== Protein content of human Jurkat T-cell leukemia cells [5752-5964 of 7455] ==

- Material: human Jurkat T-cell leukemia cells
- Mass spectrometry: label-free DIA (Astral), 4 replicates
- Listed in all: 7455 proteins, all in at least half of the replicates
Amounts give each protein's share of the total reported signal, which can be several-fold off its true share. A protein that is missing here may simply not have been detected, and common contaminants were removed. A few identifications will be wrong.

rank	gene	name	abundance (ppm)	found in
5752	ARID4B	AT-rich interactive domain-containing protein 4B	5.9	4/4
5753	AGO4/AGO3/AGO1	Protein argonaute-4	5.9	3/4
5754	LRRC14	Leucine-rich repeat-containing protein 14	5.9	4/4
5755	LZTS1	Leucine zipper putative tumor suppressor 1	5.9	4/4
5756	ABL1	Tyrosine-protein kinase ABL1	5.8	4/4
5757	PPP2R5B	Serine/threonine-protein phosphatase 2A 56 kDa regulatory subunit beta isoform	5.8	3/4
5758	PHF21A	PHD finger protein 21A	5.8	4/4
5759	SNRNP48	U11/U12 small nuclear ribonucleoprotein 48 kDa protein	5.8	4/4
5760	PRR3	Proline-rich protein 3	5.8	4/4
5761	CENPP	Centromere protein P	5.8	4/4
5762	TRAPPC9	Trafficking protein particle complex subunit 9	5.8	4/4
5763	TFDP1	Transcription factor Dp-1	5.8	4/4
5764	KIF3B	Kinesin-like protein KIF3B	5.8	4/4
5765	YBEY	Endoribonuclease YbeY	5.8	4/4
5766	INTS15	Integrator complex subunit 15	5.8	4/4
5767	AIRIM	AFG2-interacting ribosome maturation factor	5.8	4/4
5768	RAD54B	DNA repair and recombination protein RAD54B	5.8	4/4
5769	HLA-E	HLA class I histocompatibility antigen, alpha chain E	5.8	4/4
5770	SLC5A6	Sodium-dependent multivitamin transporter	5.8	4/4
5771	CBX2	Chromobox protein homolog 2	5.8	4/4
5772	DPF3	Zinc finger protein DPF3	5.8	4/4
5773	RUNX3	Runt-related transcription factor 3	5.8	4/4
5774	URM1	Ubiquitin-related modifier 1	5.8	3/4
5775	TRIOBP	TRIO and F-actin-binding protein	5.8	4/4
5776	AGFG2	Arf-GAP domain and FG repeat-containing protein 2	5.8	4/4
5777	PNPLA2	Patatin-like phospholipase domain-containing protein 2	5.7	4/4
5778	ATRN	Attractin	5.7	4/4
5779	GNA15	Guanine nucleotide-binding protein subunit alpha-15	5.7	4/4
5780	C6orf89	Bombesin receptor-activated protein C6orf89	5.7	4/4
5781	ASPSCR1	Tether containing UBX domain for GLUT4	5.7	4/4
5782	COQ8A	Atypical kinase COQ8A, mitochondrial	5.7	4/4
5783	TSPAN13	Tetraspanin-13	5.7	4/4
5784	POMK	Protein O-mannose kinase	5.7	4/4
5785	KMT2B	Histone-lysine N-methyltransferase 2B	5.7	4/4
5786	CARD19	Caspase recruitment domain-containing protein 19	5.7	4/4
5787	NEXN	Nexilin	5.7	4/4
5788	GDPD1	Lysophospholipase D GDPD1	5.7	3/4
5789	TRIO	Triple functional domain protein	5.7	4/4
5790	METTL18	Histidine protein methyltransferase 1 homolog	5.7	4/4
5791	DDHD1	Phospholipase DDHD1	5.7	4/4
5792	MRTFA	Myocardin-related transcription factor A	5.7	4/4
5793	ZDHHC5	Palmitoyltransferase ZDHHC5	5.7	4/4
5794	HEMK2	Methyltransferase HEMK2	5.7	4/4
5795	MYCBP	c-Myc-binding protein	5.7	4/4
5796	OCRL	Inositol polyphosphate 5-phosphatase OCRL	5.7	4/4
5797	PLSCR3	Phospholipid scramblase 3	5.7	4/4
5798	PVR	Poliovirus receptor	5.7	4/4
5799	FNDC3A	Fibronectin type-III domain-containing protein 3A	5.6	4/4
5800	B3GNT2	N-acetyllactosaminide beta-1,3-N-acetylglucosaminyltransferase 2	5.6	4/4
5801	CASTOR2	Cytosolic arginine sensor for mTORC1 subunit 2	5.6	4/4
5802	ESCO2	N-acetyltransferase ESCO2	5.6	4/4
5803	ZNF592	Zinc finger protein 592	5.6	4/4
5804	AFAP1	Actin filament-associated protein 1	5.6	4/4
5805	POT1	Protection of telomeres protein 1	5.6	4/4
5806	BLOC1S3	Biogenesis of lysosome-related organelles complex 1 subunit 3	5.6	4/4
5807	BRIP1	Fanconi anemia group J protein	5.6	4/4
5808	N4BP2	NEDD4-binding protein 2	5.6	4/4
5809	RREB1	Ras-responsive element-binding protein 1	5.6	4/4
5810	FYN	Tyrosine-protein kinase Fyn	5.6	4/4
5811	ATG4C	Cysteine protease ATG4C	5.6	4/4
5812	PLXNA1	Plexin-A1	5.6	4/4
5813	CCDC77	Coiled-coil domain-containing protein 77	5.6	4/4
5814	ATF7IP	Activating transcription factor 7-interacting protein 1	5.6	4/4
5815	STON2	Stonin-2	5.6	4/4
5816	KIF1B	Kinesin-like protein KIF1B	5.6	4/4
5817	FAM114A1	Protein NOXP20	5.6	2/4
5818	BABAM1	BRISC and BRCA1-A complex member 1	5.6	4/4
5819	SDHAF1	Succinate dehydrogenase assembly factor 1, mitochondrial	5.6	4/4
5820	SYNJ1	Synaptojanin-1	5.6	4/4
5821	AMPD2	AMP deaminase 2	5.6	4/4
5822	DROSHA	Ribonuclease 3	5.5	4/4
5823	DNAJC15	DnaJ homolog subfamily C member 15	5.5	4/4
5824	PAFAH2	Platelet-activating factor acetylhydrolase 2, cytoplasmic	5.5	4/4
5825	ACSS2	Acetyl-coenzyme A synthetase, cytoplasmic	5.5	4/4
5826	CLEC16A	Protein CLEC16A	5.5	4/4
5827	TAOK2	Serine/threonine-protein kinase TAO2	5.5	4/4
5828	YBX2	Y-box-binding protein 2	5.5	4/4
5829	GPATCH2	G patch domain-containing protein 2	5.5	4/4
5830	OVCA2	Esterase OVCA2	5.5	4/4
5831	ATP7A	Copper-transporting ATPase 1	5.5	4/4
5832	BCL2	Apoptosis regulator Bcl-2	5.5	4/4
5833	CLK4	Dual specificity protein kinase CLK4	5.5	4/4
5834	KBTBD11	Kelch repeat and BTB domain-containing protein 11	5.5	4/4
5835	EXTL3	Exostosin-like 3	5.5	4/4
5836	RYBP	RING1 and YY1-binding protein	5.5	4/4
5837	MCRIP2	MAPK regulated corepressor interacting protein 2	5.5	4/4
5838	OSGEPL1	tRNA N6-adenosine threonylcarbamoyltransferase, mitochondrial	5.5	4/4
5839	TMEM126B	Complex I assembly factor TMEM126B, mitochondrial	5.5	4/4
5840	RAVER2	Ribonucleoprotein PTB-binding 2	5.5	4/4
5841	MTFR1	Mitochondrial fission regulator 1	5.5	4/4
5842	C5orf24	UPF0461 protein C5orf24	5.5	4/4
5843	SAP30L	Histone deacetylase complex subunit SAP30L	5.5	3/4
5844	CNOT6	CCR4-NOT transcription complex subunit 6	5.4	4/4
5845	ENOSF1	Mitochondrial enolase superfamily member 1	5.4	4/4
5846	ZFYVE27	Protrudin	5.4	4/4
5847	SPG7	Mitochondrial inner membrane m-AAA protease component paraplegin	5.4	4/4
5848	D2HGDH	D-2-hydroxyglutarate dehydrogenase, mitochondrial	5.4	4/4
5849	CHRAC1	Chromatin accessibility complex protein 1	5.4	4/4
5850	DMXL1	DmX-like protein 1	5.4	4/4
5851	SPTBN2	Spectrin beta chain, non-erythrocytic 2	5.4	4/4
5852	NUDT18	8-oxo-dGDP phosphatase NUDT18	5.4	4/4
5853	TROAP	Tastin	5.4	4/4
5854	RMND1	Required for meiotic nuclear division protein 1 homolog	5.4	4/4
5855	BTN2A1	Butyrophilin subfamily 2 member A1	5.4	4/4
5856	POM121/POM121C	Nuclear envelope pore membrane protein POM 121	5.4	4/4
5857	EPC1	Enhancer of polycomb homolog 1	5.4	4/4
5858	ZYG11B	Protein zyg-11 homolog B	5.4	4/4
5859	AS3MT	Arsenite methyltransferase	5.4	4/4
5860	RCBTB1	RCC1 and BTB domain-containing protein 1	5.4	4/4
5861	CAPN5	Calpain-5	5.4	3/4
5862	FASTKD3	FAST kinase domain-containing protein 3, mitochondrial	5.3	4/4
5863	HMX3	Homeobox protein HMX3	5.3	3/4
5864	SLC39A10	Zinc transporter ZIP10	5.3	4/4
5865	AGAP3	Arf-GAP with GTPase, ANK repeat and PH domain-containing protein 3	5.3	4/4
5866	EXTL2	Exostosin-like 2	5.3	4/4
5867	JRK	Jerky protein homolog	5.3	4/4
5868	C1orf50	Uncharacterized protein C1orf50	5.3	4/4
5869	MAGED4	Melanoma-associated antigen D4	5.3	4/4
5870	ARSA	Arylsulfatase A	5.3	4/4
5871	MAPKAP1	Target of rapamycin complex 2 subunit MAPKAP1	5.3	3/4
5872	CASP9	Caspase-9	5.3	4/4
5873	TAF9B	Transcription initiation factor TFIID subunit 9B	5.3	3/4
5874	ORC1	Origin recognition complex subunit 1	5.3	4/4
5875	LRIF1	Ligand-dependent nuclear receptor-interacting factor 1	5.3	4/4
5876	ASPH	Aspartyl/asparaginyl beta-hydroxylase	5.3	4/4
5877	UBN1	Ubinuclein-1	5.3	4/4
5878	ZNF146	Zinc finger protein OZF	5.3	4/4
5879	POFUT2	GDP-fucose protein O-fucosyltransferase 2	5.3	4/4
5880	APOBEC3G	DNA dC->dU-editing enzyme APOBEC-3G	5.3	3/4
5881	LENG8	Leukocyte receptor cluster member 8	5.3	4/4
5882	MANEA	Glycoprotein endo-alpha-1,2-mannosidase	5.3	3/4
5883	RNF4	E3 ubiquitin-protein ligase RNF4	5.3	3/4
5884	IGLL1	Immunoglobulin lambda-like polypeptide 1	5.3	4/4
5885	RBFOX2	RNA binding protein fox-1 homolog 2	5.3	4/4
5886	GPSM1	G-protein-signaling modulator 1	5.3	3/4
5887	HELB	DNA helicase B	5.3	4/4
5888	SS18L1	Calcium-responsive transactivator	5.2	4/4
5889	FBXO41	F-box only protein 41	5.2	3/4
5890	AP4B1	AP-4 complex subunit beta-1	5.2	4/4
5891	APLF	Aprataxin and PNK-like factor	5.2	3/4
5892	ZNF687	Zinc finger protein 687	5.2	4/4
5893	CHCHD1	Small ribosomal subunit protein mS37	5.2	4/4
5894	PBRM1	Protein polybromo-1	5.2	3/4
5895	MAPRE3	Microtubule-associated protein RP/EB family member 3	5.2	3/4
5896	IL1RAP	Interleukin-1 receptor accessory protein	5.2	3/4
5897	AGA	N(4)-(beta-N-acetylglucosaminyl)-L-asparaginase	5.2	4/4
5898	ZBTB7A	Zinc finger and BTB domain-containing protein 7A	5.2	4/4
5899	ICA1	Islet cell autoantigen 1	5.2	4/4
5900	APOE	Apolipoprotein E	5.2	4/4
5901	WASHC2A	WASH complex subunit 2A	5.2	4/4
5902	USP32	Ubiquitin carboxyl-terminal hydrolase 32	5.2	4/4
5903	COQ4	Ubiquinone biosynthesis protein COQ4 homolog, mitochondrial	5.2	2/4
5904	DOCK9	Dedicator of cytokinesis protein 9	5.2	3/4
5905	MT-CO1	Cytochrome c oxidase subunit 1	5.2	4/4
5906	NCOA3	Nuclear receptor coactivator 3	5.2	4/4
5907	SLAMF6	SLAM family member 6	5.2	4/4
5908	AMBRA1	Activating molecule in BECN1-regulated autophagy protein 1	5.2	4/4
5909	COMTD1	Catechol O-methyltransferase domain-containing protein 1	5.2	4/4
5910	AMMECR1L	AMMECR1-like protein	5.2	4/4
5911	MTFR1L	Mitochondrial fission regulator 1-like	5.2	4/4
5912	TAF3	Transcription initiation factor TFIID subunit 3	5.2	4/4
5913	MRM2	rRNA methyltransferase 2, mitochondrial	5.1	4/4
5914	CAPN2	Calpain-2 catalytic subunit	5.1	2/4
5915	TBC1D22B	TBC1 domain family member 22B	5.1	4/4
5916	STX6	Syntaxin-6	5.1	4/4
5917	ZFYVE1	Zinc finger FYVE domain-containing protein 1	5.1	4/4
5918	ORMDL2	ORM1-like protein 2	5.1	3/4
5919	SH3PXD2B	SH3 and PX domain-containing protein 2B	5.1	4/4
5920	MEX3C	RNA-binding E3 ubiquitin-protein ligase MEX3C	5.1	4/4
5921	AGTPBP1	Cytosolic carboxypeptidase 1	5.1	4/4
5922	MGAT1	Alpha-1,3-mannosyl-glycoprotein 2-beta-N-acetylglucosaminyltransferase	5.1	4/4
5923	COLGALT2	Procollagen galactosyltransferase 2	5.1	2/4
5924	SPRYD3	SPRY domain-containing protein 3	5.1	4/4
5925	ANGEL2	Protein angel homolog 2	5.1	4/4
5926	SLC39A11	Zinc transporter ZIP11	5.1	4/4
5927	BEND3	BEN domain-containing protein 3	5.1	4/4
5928	TRAF5	TNF receptor-associated factor 5	5.1	4/4
5929	ZNF581	Zinc finger protein 581	5.1	4/4
5930	KBTBD2	Kelch repeat and BTB domain-containing protein 2	5.1	4/4
5931	HMGN3	High mobility group nucleosome-binding domain-containing protein 3	5.1	3/4
5932	TXNIP	Thioredoxin-interacting protein	5.1	4/4
5933	RXRA	Retinoic acid receptor RXR-alpha	5.1	4/4
5934	FBXO9	F-box only protein 9	5.1	4/4
5935	RNF31	E3 ubiquitin-protein ligase RNF31	5.1	4/4
5936	MSL2	E3 ubiquitin-protein ligase MSL2	5.1	4/4
5937	IRAG2	Inositol 1,4,5-triphosphate receptor associated 2	5.1	4/4
5938	ERF	ETS domain-containing transcription factor ERF	5.1	4/4
5939	LIN54	Protein lin-54 homolog	5.1	4/4
5940	ZNF511	Zinc finger protein 511	5.1	4/4
5941	RC3H1	Roquin-1	5.1	4/4
5942	CTNNAL1	Alpha-catulin	5.1	4/4
5943	RAPGEF1	Rap guanine nucleotide exchange factor 1	5.1	4/4
5944	PLSCR1	Phospholipid scramblase 1	5.1	4/4
5945	GPN3	GPN-loop GTPase 3	5.1	4/4
5946	CAMSAP3	Calmodulin-regulated spectrin-associated protein 3	5.1	4/4
5947	BLTP3B	Bridge-like lipid transfer protein family member 3B	5	4/4
5948	SCAI	Protein SCAI	5	4/4
5949	GUSB	Beta-glucuronidase	5	4/4
5950	L3MBTL3	Lethal(3)malignant brain tumor-like protein 3	5	4/4
5951	DPP7	Dipeptidyl peptidase 2	5	4/4
5952	TCF7	Transcription factor 7	5	4/4
5953	R3HDM4	R3H domain-containing protein 4	5	3/4
5954	CTDNEP1	CTD nuclear envelope phosphatase 1	5	4/4
5955	ZNF318	Zinc finger protein 318	5	4/4
5956	NLRX1	NLR family member X1	5	4/4
5957	SPECC1	Cytospin-B	5	3/4
5958	ATF6B	Cyclic AMP-dependent transcription factor ATF-6 beta	5	4/4
5959	TNRC6C	Trinucleotide repeat-containing gene 6C protein	5	4/4
5960	TMTC3	Protein O-mannosyl-transferase TMTC3	5	4/4
5961	PEX13	Peroxisomal membrane protein PEX13	5	4/4
5962	ARHGAP12	Rho GTPase-activating protein 12	5	4/4
5963	RPUSD4	Pseudouridylate synthase RPUSD4, mitochondrial	5	4/4
5964	PRDM2	PR domain zinc finger protein 2	5	4/4